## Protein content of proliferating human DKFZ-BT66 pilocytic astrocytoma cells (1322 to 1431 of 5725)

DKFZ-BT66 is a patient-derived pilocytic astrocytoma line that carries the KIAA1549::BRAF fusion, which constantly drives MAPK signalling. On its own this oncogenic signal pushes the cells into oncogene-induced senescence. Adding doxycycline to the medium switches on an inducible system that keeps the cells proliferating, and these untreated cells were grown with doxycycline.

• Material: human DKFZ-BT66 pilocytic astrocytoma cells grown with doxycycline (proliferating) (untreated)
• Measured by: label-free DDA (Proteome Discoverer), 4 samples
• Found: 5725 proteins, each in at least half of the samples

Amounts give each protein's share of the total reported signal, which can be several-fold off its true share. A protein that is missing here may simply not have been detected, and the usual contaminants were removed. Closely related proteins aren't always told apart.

{"rank": 1322, "gene": "NUTF2", "protein_id": "P61970", "protein": "Nuclear transport factor 2", "amount (ppm)": 100}
{"rank": 1323, "gene": "GIGYF1", "protein_id": "O75420", "protein": "GRB10-interacting GYF protein 1", "amount (ppm)": 99}
{"rank": 1324, "gene": "ENSEMBL:ENSBTAP00000034412", "protein_id": "ENSEMBL:ENSBTAP00000034412", "protein": "(Bos taurus) similar to C4b-binding protein alpha chain", "amount (ppm)": 99}
{"rank": 1325, "gene": "PIK3R4", "protein_id": "Q99570", "protein": "Phosphoinositide 3-kinase regulatory subunit 4", "amount (ppm)": 99}
{"rank": 1326, "gene": "EPHA2", "protein_id": "P29317", "protein": "Ephrin type-A receptor 2", "amount (ppm)": 99}
{"rank": 1327, "gene": "CMC1", "protein_id": "Q7Z7K0", "protein": "COX assembly mitochondrial protein homolog", "amount (ppm)": 99}
{"rank": 1328, "gene": "NFS1", "protein_id": "Q9Y697", "protein": "Cysteine desulfurase", "amount (ppm)": 99}
{"rank": 1329, "gene": "HPRT1", "protein_id": "P00492", "protein": "Hypoxanthine-guanine phosphoribosyltransferase", "amount (ppm)": 99}
{"rank": 1330, "gene": "ATP2B4", "protein_id": "P23634", "protein": "Plasma membrane calcium-transporting ATPase 4", "amount (ppm)": 99}
{"rank": 1331, "gene": "H2AC21", "protein_id": "Q8IUE6", "protein": "Histone H2A type 2-B", "amount (ppm)": 99}
{"rank": 1332, "gene": "NID2", "protein_id": "Q14112", "protein": "Nidogen-2", "amount (ppm)": 99}
{"rank": 1333, "gene": "PYCR2", "protein_id": "Q96C36", "protein": "Pyrroline-5-carboxylate reductase 2", "amount (ppm)": 99}
{"rank": 1334, "gene": "PSMB8", "protein_id": "P28062", "protein": "Proteasome subunit beta type-8", "amount (ppm)": 99}
{"rank": 1335, "gene": "POR", "protein_id": "P16435", "protein": "NADPH--cytochrome P450 reductase", "amount (ppm)": 99}
{"rank": 1336, "gene": "INF2", "protein_id": "Q27J81", "protein": "Inverted formin-2", "amount (ppm)": 98}
{"rank": 1337, "gene": "MRPL12", "protein_id": "P52815", "protein": "Large ribosomal subunit protein bL12m", "amount (ppm)": 98}
{"rank": 1338, "gene": "PXDN", "protein_id": "Q92626", "protein": "Peroxidasin homolog", "amount (ppm)": 98}
{"rank": 1339, "gene": "CNBP", "protein_id": "P62633", "protein": "CCHC-type zinc finger nucleic acid binding protein", "amount (ppm)": 98}
{"rank": 1340, "gene": "RPL31", "protein_id": "P62899", "protein": "Large ribosomal subunit protein eL31", "amount (ppm)": 98}
{"rank": 1341, "gene": "RPA3", "protein_id": "P35244", "protein": "Replication protein A 14 kDa subunit", "amount (ppm)": 98}
{"rank": 1342, "gene": "STRN4", "protein_id": "Q9NRL3", "protein": "Striatin-4", "amount (ppm)": 98}
{"rank": 1343, "gene": "PRMT5", "protein_id": "O14744", "protein": "Protein arginine N-methyltransferase 5", "amount (ppm)": 98}
{"rank": 1344, "gene": "COL6A3", "protein_id": "P12111", "protein": "Collagen alpha-3(VI) chain", "amount (ppm)": 98}
{"rank": 1345, "gene": "TXNL1", "protein_id": "O43396", "protein": "Thioredoxin-like protein 1", "amount (ppm)": 98}
{"rank": 1346, "gene": "RO60", "protein_id": "P10155", "protein": "RNA-binding protein RO60", "amount (ppm)": 97}
{"rank": 1347, "gene": "CD9", "protein_id": "P21926", "protein": "CD9 antigen", "amount (ppm)": 97}
{"rank": 1348, "gene": "PNPT1", "protein_id": "Q8TCS8", "protein": "Polyribonucleotide nucleotidyltransferase 1, mitochondrial", "amount (ppm)": 97}
{"rank": 1349, "gene": "GUSB", "protein_id": "P08236", "protein": "Beta-glucuronidase", "amount (ppm)": 97}
{"rank": 1350, "gene": "AP2A2", "protein_id": "O94973", "protein": "AP-2 complex subunit alpha-2", "amount (ppm)": 97}
{"rank": 1351, "gene": "RBM10", "protein_id": "P98175", "protein": "RNA-binding protein 10", "amount (ppm)": 97}
{"rank": 1352, "gene": "AP1G1", "protein_id": "O43747", "protein": "AP-1 complex subunit gamma-1", "amount (ppm)": 97}
{"rank": 1353, "gene": "HNRNPLL", "protein_id": "Q8WVV9", "protein": "Heterogeneous nuclear ribonucleoprotein L-like", "amount (ppm)": 97}
{"rank": 1354, "gene": "NCSTN", "protein_id": "Q92542", "protein": "Nicastrin", "amount (ppm)": 97}
{"rank": 1355, "gene": "CLPP", "protein_id": "Q16740", "protein": "ATP-dependent Clp protease proteolytic subunit, mitochondrial", "amount (ppm)": 96}
{"rank": 1356, "gene": "TMEM165", "protein_id": "Q9HC07", "protein": "Putative divalent cation/proton antiporter TMEM165", "amount (ppm)": 96}
{"rank": 1357, "gene": "CPD", "protein_id": "O75976", "protein": "Carboxypeptidase D", "amount (ppm)": 96}
{"rank": 1358, "gene": "NUP160", "protein_id": "Q12769", "protein": "Nuclear pore complex protein Nup160", "amount (ppm)": 96}
{"rank": 1359, "gene": "ACAA1", "protein_id": "P09110", "protein": "3-ketoacyl-CoA thiolase, peroxisomal", "amount (ppm)": 96}
{"rank": 1360, "gene": "CDKN2A", "protein_id": "P42771", "protein": "Cyclin-dependent kinase inhibitor 2A", "amount (ppm)": 96}
{"rank": 1361, "gene": "SEC23IP", "protein_id": "Q9Y6Y8", "protein": "SEC23-interacting protein", "amount (ppm)": 95}
{"rank": 1362, "gene": "MDC1", "protein_id": "Q14676", "protein": "Mediator of DNA damage checkpoint protein 1", "amount (ppm)": 95}
{"rank": 1363, "gene": "PRPF40A", "protein_id": "O75400", "protein": "Pre-mRNA-processing factor 40 homolog A", "amount (ppm)": 95}
{"rank": 1364, "gene": "GRB2", "protein_id": "P62993", "protein": "Growth factor receptor-bound protein 2", "amount (ppm)": 95}
{"rank": 1365, "gene": "RDX", "protein_id": "P35241", "protein": "Radixin", "amount (ppm)": 95}
{"rank": 1366, "gene": "PRPSAP2", "protein_id": "O60256", "protein": "Phosphoribosyl pyrophosphate synthase-associated protein 2", "amount (ppm)": 95}
{"rank": 1367, "gene": "SUPT6H", "protein_id": "Q7KZ85", "protein": "Transcription elongation factor SPT6", "amount (ppm)": 95}
{"rank": 1368, "gene": "TXNRD2", "protein_id": "Q9NNW7", "protein": "Thioredoxin reductase 2, mitochondrial", "amount (ppm)": 95}
{"rank": 1369, "gene": "SH3GL1", "protein_id": "Q99961", "protein": "Endophilin-A2", "amount (ppm)": 95}
{"rank": 1370, "gene": "SCFD1", "protein_id": "Q8WVM8", "protein": "Sec1 family domain-containing protein 1", "amount (ppm)": 95}
{"rank": 1371, "gene": "NME1", "protein_id": "P15531", "protein": "Nucleoside diphosphate kinase A", "amount (ppm)": 95}
{"rank": 1372, "gene": "PSMB5", "protein_id": "P28074", "protein": "Proteasome subunit beta type-5", "amount (ppm)": 95}
{"rank": 1373, "gene": "TIMM44", "protein_id": "O43615", "protein": "Mitochondrial import inner membrane translocase subunit TIM44", "amount (ppm)": 94}
{"rank": 1374, "gene": "GAPVD1", "protein_id": "Q14C86", "protein": "GTPase-activating protein and VPS9 domain-containing protein 1", "amount (ppm)": 94}
{"rank": 1375, "gene": "KPNA2", "protein_id": "P52292", "protein": "Importin subunit alpha-1", "amount (ppm)": 94}
{"rank": 1376, "gene": "CPSF7", "protein_id": "Q8N684", "protein": "Cleavage and polyadenylation specificity factor subunit 7", "amount (ppm)": 94}
{"rank": 1377, "gene": "ATP5PF", "protein_id": "P18859", "protein": "ATP synthase peripheral stalk subunit F6, mitochondrial", "amount (ppm)": 94}
{"rank": 1378, "gene": "ACBD3", "protein_id": "Q9H3P7", "protein": "Golgi resident protein GCP60", "amount (ppm)": 94}
{"rank": 1379, "gene": "DRG1", "protein_id": "Q9Y295", "protein": "Developmentally-regulated GTP-binding protein 1", "amount (ppm)": 94}
{"rank": 1380, "gene": "FKBP5", "protein_id": "Q13451", "protein": "Peptidyl-prolyl cis-trans isomerase FKBP5", "amount (ppm)": 94}
{"rank": 1381, "gene": "NMT1", "protein_id": "P30419", "protein": "Glycylpeptide N-tetradecanoyltransferase 1", "amount (ppm)": 94}
{"rank": 1382, "gene": "GET3", "protein_id": "O43681", "protein": "ATPase GET3", "amount (ppm)": 94}
{"rank": 1383, "gene": "BCL2L13", "protein_id": "Q9BXK5", "protein": "Bcl-2-like protein 13", "amount (ppm)": 94}
{"rank": 1384, "gene": "ATP5MF", "protein_id": "P56134", "protein": "ATP synthase F(0) complex subunit f, mitochondrial", "amount (ppm)": 93}
{"rank": 1385, "gene": "PTGES2", "protein_id": "Q9H7Z7", "protein": "Prostaglandin E synthase 2", "amount (ppm)": 93}
{"rank": 1386, "gene": "ECI1", "protein_id": "P42126", "protein": "Enoyl-CoA delta isomerase 1, mitochondrial", "amount (ppm)": 93}
{"rank": 1387, "gene": "STX8", "protein_id": "Q9UNK0", "protein": "Syntaxin-8", "amount (ppm)": 93}
{"rank": 1388, "gene": "P3H3", "protein_id": "Q8IVL6", "protein": "Prolyl 3-hydroxylase 3", "amount (ppm)": 93}
{"rank": 1389, "gene": "DYNC1LI1", "protein_id": "Q9Y6G9", "protein": "Cytoplasmic dynein 1 light intermediate chain 1", "amount (ppm)": 93}
{"rank": 1390, "gene": "MAN2B1", "protein_id": "O00754", "protein": "Lysosomal alpha-mannosidase", "amount (ppm)": 93}
{"rank": 1391, "gene": "SNX3", "protein_id": "O60493", "protein": "Sorting nexin-3", "amount (ppm)": 93}
{"rank": 1392, "gene": "TXNDC12", "protein_id": "O95881", "protein": "Thioredoxin domain-containing protein 12", "amount (ppm)": 93}
{"rank": 1393, "gene": "MRPS22", "protein_id": "P82650", "protein": "Small ribosomal subunit protein mS22", "amount (ppm)": 93}
{"rank": 1394, "gene": "CSNK1A1", "protein_id": "P48729", "protein": "Casein kinase I isoform alpha", "amount (ppm)": 93}
{"rank": 1395, "gene": "DPM1", "protein_id": "O60762", "protein": "Dolichol-phosphate mannosyltransferase subunit 1", "amount (ppm)": 92}
{"rank": 1396, "gene": "EEF1E1", "protein_id": "O43324", "protein": "Eukaryotic translation elongation factor 1 epsilon-1", "amount (ppm)": 92}
{"rank": 1397, "gene": "PDP1", "protein_id": "Q9P0J1", "protein": "[Pyruvate dehydrogenase [acetyl-transferring]]-phosphatase 1, mitochondrial", "amount (ppm)": 92}
{"rank": 1398, "gene": "PABPC4", "protein_id": "Q13310", "protein": "Polyadenylate-binding protein 4", "amount (ppm)": 92}
{"rank": 1399, "gene": "GPX8", "protein_id": "Q8TED1", "protein": "Probable glutathione peroxidase 8", "amount (ppm)": 92}
{"rank": 1400, "gene": "MRPL38", "protein_id": "Q96DV4", "protein": "Large ribosomal subunit protein mL38", "amount (ppm)": 92}
{"rank": 1401, "gene": "BID", "protein_id": "P55957", "protein": "BH3-interacting domain death agonist", "amount (ppm)": 92}
{"rank": 1402, "gene": "STT3B", "protein_id": "Q8TCJ2", "protein": "Dolichyl-diphosphooligosaccharide--protein glycosyltransferase subunit STT3B", "amount (ppm)": 92}
{"rank": 1403, "gene": "AP2M1", "protein_id": "Q96CW1", "protein": "AP-2 complex subunit mu", "amount (ppm)": 92}
{"rank": 1404, "gene": "ADGRE5", "protein_id": "P48960", "protein": "Adhesion G protein-coupled receptor E5", "amount (ppm)": 92}
{"rank": 1405, "gene": "ARPC5", "protein_id": "O15511", "protein": "Actin-related protein 2/3 complex subunit 5", "amount (ppm)": 92}
{"rank": 1406, "gene": "CUL5", "protein_id": "Q93034", "protein": "Cullin-5", "amount (ppm)": 92}
{"rank": 1407, "gene": "UBQLN1", "protein_id": "Q9UMX0", "protein": "Ubiquilin-1", "amount (ppm)": 92}
{"rank": 1408, "gene": "GFPT1", "protein_id": "Q06210", "protein": "Glutamine--fructose-6-phosphate aminotransferase [isomerizing] 1", "amount (ppm)": 91}
{"rank": 1409, "gene": "AIP", "protein_id": "O00170", "protein": "AH receptor-interacting protein", "amount (ppm)": 91}
{"rank": 1410, "gene": "ATXN2L", "protein_id": "Q8WWM7", "protein": "Ataxin-2-like protein", "amount (ppm)": 91}
{"rank": 1411, "gene": "ATP5MK", "protein_id": "Q96IX5", "protein": "ATP synthase F(0) complex subunit k, mitochondrial", "amount (ppm)": 91}
{"rank": 1412, "gene": "ASS1", "protein_id": "P00966", "protein": "Argininosuccinate synthase", "amount (ppm)": 91}
{"rank": 1413, "gene": "ABHD10", "protein_id": "Q9NUJ1", "protein": "Palmitoyl-protein thioesterase ABHD10, mitochondrial", "amount (ppm)": 91}
{"rank": 1414, "gene": "PTK7", "protein_id": "Q13308", "protein": "Inactive tyrosine-protein kinase 7", "amount (ppm)": 91}
{"rank": 1415, "gene": "ADPGK", "protein_id": "Q9BRR6", "protein": "ADP-dependent glucokinase", "amount (ppm)": 91}
{"rank": 1416, "gene": "CYB5R1", "protein_id": "Q9UHQ9", "protein": "NADH-cytochrome b5 reductase 1", "amount (ppm)": 91}
{"rank": 1417, "gene": "PFKM", "protein_id": "P08237", "protein": "ATP-dependent 6-phosphofructokinase, muscle type", "amount (ppm)": 91}
{"rank": 1418, "gene": "EIF4H", "protein_id": "Q15056", "protein": "Eukaryotic translation initiation factor 4H", "amount (ppm)": 90}
{"rank": 1419, "gene": "ZRANB2", "protein_id": "O95218", "protein": "Zinc finger Ran-binding domain-containing protein 2", "amount (ppm)": 90}
{"rank": 1420, "gene": "TSFM", "protein_id": "P43897", "protein": "Elongation factor Ts, mitochondrial", "amount (ppm)": 90}
{"rank": 1421, "gene": "EMC8", "protein_id": "O43402", "protein": "ER membrane protein complex subunit 8", "amount (ppm)": 90}
{"rank": 1422, "gene": "NBAS", "protein_id": "A2RRP1", "protein": "NBAS subunit of NRZ tethering complex", "amount (ppm)": 90}
{"rank": 1423, "gene": "ARHGAP1", "protein_id": "Q07960", "protein": "Rho GTPase-activating protein 1", "amount (ppm)": 90}
{"rank": 1424, "gene": "EIF3K", "protein_id": "Q9UBQ5", "protein": "Eukaryotic translation initiation factor 3 subunit K", "amount (ppm)": 89}
{"rank": 1425, "gene": "ITGA7", "protein_id": "Q13683", "protein": "Integrin alpha-7", "amount (ppm)": 89}
{"rank": 1426, "gene": "SLC30A7", "protein_id": "Q8NEW0", "protein": "Zinc transporter 7", "amount (ppm)": 89}
{"rank": 1427, "gene": "HSPA2", "protein_id": "P54652", "protein": "Heat shock-related 70 kDa protein 2", "amount (ppm)": 89}
{"rank": 1428, "gene": "MTHFD1L", "protein_id": "Q6UB35", "protein": "Monofunctional C1-tetrahydrofolate synthase, mitochondrial", "amount (ppm)": 89}
{"rank": 1429, "gene": "PPM1G", "protein_id": "O15355", "protein": "Protein phosphatase 1G", "amount (ppm)": 89}
{"rank": 1430, "gene": "PRPF4", "protein_id": "O43172", "protein": "U4/U6 small nuclear ribonucleoprotein Prp4", "amount (ppm)": 89}
{"rank": 1431, "gene": "ECE1", "protein_id": "P42892", "protein": "Endothelin-converting enzyme 1", "amount (ppm)": 89}